# Gallus gallus POLR1E (Uncharacterized protein) [A0A1L1RRA1]

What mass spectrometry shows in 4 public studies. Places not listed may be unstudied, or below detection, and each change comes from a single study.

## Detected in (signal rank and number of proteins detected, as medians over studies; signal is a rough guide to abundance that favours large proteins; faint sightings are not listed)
- DT40 cells  #2100 of 5100 (2 studies, 1900 to 2300)
- chondrogenic micromass culture  #2700 of 5900 (1 study)
- midbrain  #3000 of 5800 (1 study)

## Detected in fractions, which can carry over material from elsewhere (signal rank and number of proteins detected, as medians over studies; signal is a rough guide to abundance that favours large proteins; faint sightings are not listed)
- DT40 cells, chromatin  #1100 of 5700 (1 study)

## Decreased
- chondrogenic micromass cultures from chicken embryonic limb bud chondroprogenitor cells; day 15 vs day 1 of chondrogenic culture: 2.9x (n=3)
- chondrogenic micromass cultures from chicken embryonic limb bud chondroprogenitor cells; day 6 vs day 1 of chondrogenic culture: 3x (n=3)